Arabidopsis thaliana RGG repeats nuclear RNA binding protein A (RGGA) [O23523]

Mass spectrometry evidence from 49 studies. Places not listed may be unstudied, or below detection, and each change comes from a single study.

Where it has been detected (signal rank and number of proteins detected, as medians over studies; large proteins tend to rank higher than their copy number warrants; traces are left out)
- leaf: #960 of 2800 (10 studies, middle half 660 to 1400)
- seed: #1200 of 4400 (2 studies, 650 to 1800)
- whole plant: #1300 of 4600 (5 studies, 610 to 2500)
- root: #1400 of 4800 (5 studies, 1300 to 2800)
- shoot: #1400 of 4100 (4 studies, 1100 to 1900)
- leaf epidermis (Arabidopsis thaliana with Fusarium graminearum): #1300 of 3600 (1 study)
- seedling: #1500 of 4200 (12 studies, middle half 1200 to 1800)
- cultured cells: #1500 of 3500 (3 studies, 710 to 2400)
- leaf epidermis: #1600 of 3700 (1 study)
- dry seed: #1400 of 2800 (1 study)
- rosette: #1800 of 3800 (3 studies, 1000 to 1800)
- cell suspension culture: #2100 of 4800 (1 study)
- mature pollen: #2300 of 3700 (1 study)

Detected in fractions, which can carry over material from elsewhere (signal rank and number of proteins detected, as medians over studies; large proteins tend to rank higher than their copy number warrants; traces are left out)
- chloroplasts: #520 of 3700 (1 study)
- seed, monosomes: #1500 of 5900 (1 study)

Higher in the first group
- gnat7 knockout vs wild type [rosette leaves of 7-week-old Arabidopsis thaliana Col-0 plants grown in short days]: 1.7× (n=4)
- imbibed (48 h) vs after-ripened seeds, monosomal fraction [seeds of Arabidopsis thaliana accession Cvi-0]: 2.8× (n=3)
- Cvi-0 vs Col-0, imbibed seeds, monosomal fraction [seeds of Arabidopsis thaliana accession Cvi-0 vs seeds of Arabidopsis thaliana accession Col-0]: 3.5× (n=3)
- Cvi-0 vs Col-0, imbibed seeds, polysomal fraction [seeds of Arabidopsis thaliana accession Cvi-0 vs seeds of Arabidopsis thaliana accession Col-0]: 4.8× (n=3)
- 150 mM NaCl for 2 days vs untreated, in Col-0 [seedlings of Arabidopsis thaliana Col-0]: 2.6× (n=3)

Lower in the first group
- cold (5 °C, 7 days) at low light vs 20 °C at standard light, both with dexamethasone [leaves of hydroponically grown Arabidopsis thaliana Col-0 wild-type plants]: 2.4×
- cold (5 °C, 7 days) in the dark vs 20 °C at standard light, both with dexamethasone [leaves of hydroponically grown Arabidopsis thaliana plants carrying dexamethasone-inducible HvCKX2 (DEX:CKX)]: 1.6×
- rof1 rof2 double mutant vs wild type, both at 22 °C [rof1 rof2 double mutant Arabidopsis thaliana seedlings vs wild-type Arabidopsis thaliana seedlings]: quantified only in WT control (n=3)
- var1-1 mutant vs wild type, under cold stress at 12 °C [whole Arabidopsis thaliana plants]: 1.5× (n=3)
- carbon starvation vs control with carbon [Arabidopsis thaliana Col-0 plants]: 8× (n=4)

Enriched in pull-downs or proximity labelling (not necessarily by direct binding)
- UV crosslinked vs non-crosslinked oligo(dT) capture [oligo(dT) RNA interactome capture pull-downs from leaves of mature Arabidopsis thaliana Col-0 plants]: 46× (n=4)
- PININ-TurboID vs TurboID-YFP control [streptavidin pull-downs from 10-day-old Arabidopsis thaliana seedlings]: 5.5× (n=3)